== Calreticulin (Calr), Rattus norvegicus ==

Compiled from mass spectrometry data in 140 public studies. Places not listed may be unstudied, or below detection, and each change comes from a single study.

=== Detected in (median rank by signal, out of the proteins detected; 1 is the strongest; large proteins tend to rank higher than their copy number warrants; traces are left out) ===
- R28 cells: rank 5 of 4200 (1 study)
- bone marrow mesenchymal stromal cells: rank 11 of 7300 (1 study)
- Sertoli cells: rank 9 of 4400 (1 study)
- spermatocytes: rank 11 of 4300 (1 study)
- spermatids: rank 11 of 4200 (1 study)
- submandibular gland: rank 18 of 4700 (1 study)
- prostate: rank 17 of 3900 (1 study)
- INS-1 832/13 cells: rank 24 of 3200 (1 study)
- RCS cells: rank 27 of 3400 (1 study)
- atrial cardiomyocytes: rank 31 of 4400 (1 study)
- testis: rank 29 of 3000 (4 studies, 14 to 34)
- cardiac fibroblasts: rank 34 of 2800 (1 study)
- glomerulus: rank 59 of 6200 (1 study)
- neurointermediate lobe of pituitary: rank 76 of 7400 (2 studies, 48 to 100)
- medial prefrontal cortex: rank 64 of 4500 (1 study)
- PC12 cells: rank 59 of 3600 (3 studies, 33 to 590)
- cortical neurons: rank 58 of 3300 (2 studies, 26 to 91)
- kidney tubules: rank 82 of 5900 (1 study)
- INS-1E cells: rank 85 of 6300 (2 studies, 60 to 110)
- cardiomyocyte-neuron co-culture: rank 56 of 2500 (1 study)
- visual cortex: rank 50 of 1900 (1 study)
- lung: rank 84 of 5100 (3 studies, 40 to 120)
- primary hepatocytes: rank 56 of 2200 (1 study)
- liver: rank 68 of 3000 (14 studies, middle half 43 to 110)
- astrocytes: rank 58 of 2200 (2 studies, 46 to 70)
- ovary: rank 76 of 2400 (1 study)
- medial amygdala: rank 120 of 4500 (1 study)
- cardiomyocytes: rank 110 of 3500 (4 studies, 67 to 140)
- primitive heart tube: rank 160 of 7100 (1 study)
- heart primordium: rank 160 of 7200 (1 study)
- INS-1 cells: rank 140 of 5000 (1 study)
- thymus: rank 120 of 3800 (1 study)
- cultured neuronal cells: rank 160 of 6300 (1 study)
- spleen: rank 110 of 2600 (1 study)
- lateral septum: rank 140 of 3800 (1 study)
- colon: rank 98 of 1800 (1 study)
- kidney: rank 150 of 4000 (6 studies, 77 to 200)
- liver microtissues: rank 70 of 880 (1 study)
- oligodendrocyte precursor cells: rank 140 of 3400 (1 study)
- nucleus accumbens: rank 190 of 5900 (2 studies, 78 to 300)
- blood: rank 97 of 1400 (1 study)
- frontal cortex: rank 200 of 5800 (2 studies, 190 to 210)
- NR8383 cells: rank 160 of 3700 (2 studies, 110 to 220)
- spinal cord: rank 190 of 4900 (5 studies, 6 to 910)
- hippocampus: rank 170 of 4000 (11 studies, middle half 150 to 240)
- C6 cells: rank 89 of 1100 (2 studies, 82 to 96)
- retina: rank 64 of 520 (2 studies, 60 to 67)
- brain: rank 180 of 3200 (9 studies, middle half 120 to 190)
- ependymal cells: rank 110 of 1100 (1 study)
- right atrium: rank 260 of 5700 (1 study)
- trigeminal ganglion: rank 240 of 4800 (1 study)
- left atrium: rank 270 of 5600 (1 study)
- cerebellum molecular layer: rank 260 of 5100 (1 study)
- neocortex: rank 230 of 3300 (1 study)
- skin: rank 120 of 780 (1 study)
- tendon: rank 62 of 220 (1 study)
- periodontal ligament: rank 60 of 190 (1 study)
- cerebellar white matter: rank 310 of 4900 (1 study)
- NR8383 macrophages: rank 190 of 1300 (1 study)
- skeletal muscle: rank 270 of 2600 (2 studies, 220 to 320)
- left ventricle: rank 410 of 5400 (1 study)
- heart left ventricle: rank 330 of 3300 (5 studies, 270 to 580)
- tibialis anterior muscle: rank 160 of 640 (1 study)
- muscle: rank 250 of 1400 (1 study)
- spinal dorsal horn: rank 290 of 1700 (1 study)
- right ventricle: rank 400 of 3200 (2 studies, 320 to 480)
- heart ventricle: rank 340 of 2100 (1 study)
- heart: rank 400 of 2100 (14 studies, middle half 320 to 440)
- cerebral cortex: rank 600 of 3900 (1 study)
- bronchoalveolar lavage fluid: rank 210 of 470 (1 study)
- cochlea: rank 450 of 2000 (1 study)
- gastrocnemius muscle: rank 220 of 400 (1 study)
- cerebrospinal fluid: rank 420 of 730 (2 studies, 210 to 630)
- plantaris muscle: rank 590 of 1100 (1 study)
- biotube graft: rank 900 of 1600 (1 study)
- urine: rank 1000 of 1900 (1 study)

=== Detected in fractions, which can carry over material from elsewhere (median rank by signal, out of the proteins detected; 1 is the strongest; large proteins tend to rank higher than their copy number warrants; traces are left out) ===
- INS-1E cells, membranes: rank 20 of 9300 (1 study)
- cardiomyocytes, membranes and myofilaments: rank 14 of 1500 (1 study)
- L6 myoblasts, membranes: rank 91 of 6200 (1 study)
- spermatids, manchette: rank 64 of 1700 (1 study)
- liver, microsomes: rank 120 of 5400 (1 study)
- hippocampus, synaptoneurosomes: rank 99 of 3800 (1 study)
- PC12 cells, culture medium: rank 68 of 1600 (2 studies, 62 to 73)
- prefrontal cortex, synaptosol: rank 54 of 850 (1 study)
- neonatal ventricular myocytes, culture medium: rank 47 of 620 (1 study)
- frontal cortex, synaptosomes: rank 160 of 6700 (1 study)
- precision-cut lung slices, culture medium: rank 35 of 220 (1 study)
- prefrontal cortex, non-synaptic mitochondria: rank 85 of 960 (1 study)
- prefrontal cortex, cytosol: rank 100 of 1200 (2 studies)
- cultured neurons, membranes: rank 160 of 2300 (1 study)
- spleen, extracellular matrix extract: rank 77 of 480 (1 study)
- NR8383 macrophages, culture medium: rank 86 of 540 (1 study)
- NR8383 cells, culture medium: rank 79 of 450 (1 study)
- right ventricle, mitochondria: rank 190 of 2500 (1 study)
- INS-1E cells, nucleus: rank 450 of 9300 (1 study)
- hippocampus, synaptosomes: rank 240 of 2100 (1 study)
- cultured neuronal cells, culture medium: rank 330 of 2900 (1 study)
- C6 cells, culture medium: rank 160 of 630 (1 study)
- brain, synaptic vesicles: rank 340 of 2300 (2 studies, 280 to 390)
- striatum, membranes: rank 360 of 2400 (1 study)
- heart, mitochondria: rank 230 of 790 (1 study)
- prefrontal cortex, synaptosomes: rank 400 of 1800 (1 study)
- INS-1E cells, cytoplasm: rank 1400 of 6800 (1 study)

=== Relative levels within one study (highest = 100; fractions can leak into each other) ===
- liver 100, testis 55, spleen 26, lung 26, down to heart 10
- testis 100, lung 44, kidney 41, skeletal muscle 25
- liver 100, testis 73, kidney 33, brain 24
- fractions of INS-1E cells: membranes 100, whole 50, nucleus 17, cytoplasm 2

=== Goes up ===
- angiotumoroids of primary rat breast tumor cells co-cultured with adipose-derived microvascular fragments in low-attachment culture vs spheroids of primary rat breast tumor cells grown in low-attachment culture; angiotumoroid (tumor cells plus microvascular fragments) vs tumor cell spheroid: 1.6x (n=4)
- colon tissue of rats; TNBS-induced ulcerative colitis vs untreated control: 1.7x (n=3)
- heart tissue of rats; myocardial infarction vs sham operation, 15 days after operation: 2x (n=3)
- hearts of young Sprague-Dawley rats, males and females pooled; doxorubicin vs saline: 1.6x (n=6)

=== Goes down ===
- rat INS-1E insulinoma cells; thapsigargin 200 nM (16 h) vs untreated: 3.4x (n=2)
- rat INS-1E insulinoma cells; thapsigargin 200 nM (24 h) vs untreated: 4.3x (n=2)
- membrane-enriched fraction of rat L6 myoblast cell line differentiated into myotubes; 7-day myotubes vs undifferentiated myoblasts: 1.4x (n=3)
- secreted proteins in the culture medium of rat PC12 cells; VAMP7 knockout vs wild type: 2.9x (n=3)

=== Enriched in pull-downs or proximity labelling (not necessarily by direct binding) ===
- streptavidin pull-downs of pacSph-labelled sphingolipid-protein complexes from Sgpl1-knockout rat Ins1E cells; UV crosslinking vs no UV, after pacSph labelling: 3x (n=4, technical repeats)

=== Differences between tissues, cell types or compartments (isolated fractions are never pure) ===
- Rattus norvegicus; brain vs liver: 4.2x lower (n=3)
- Rattus norvegicus; C6 glioma cells vs astrocytes: 1.6x lower (n=11)
- Rattus norvegicus; cardiac fibroblasts vs cardiomyocytes: 1.9x higher (n=3)
- Rattus norvegicus INS-1E cells; cytoplasm vs total lysate: 24x lower (n=3)
- Rattus norvegicus INS-1E cells; nucleus vs total lysate: 3.1x lower (n=3)
- Rattus norvegicus; kidney vs liver: 3.1x lower (n=3)
- Rattus norvegicus; liver vs brain: 5.3x higher (n=8, technical repeats)
- Rattus norvegicus; skeletal muscle vs liver, both fresh frozen: 10x lower (n=4)
- heart tissue of rats; right atrium vs right ventricle: 1.8x higher (n=3)
- Rattus norvegicus; leg muscle vs kidney: 1.5x lower (n=4)
- Rattus norvegicus; testis vs kidney: 2.5x higher (n=4)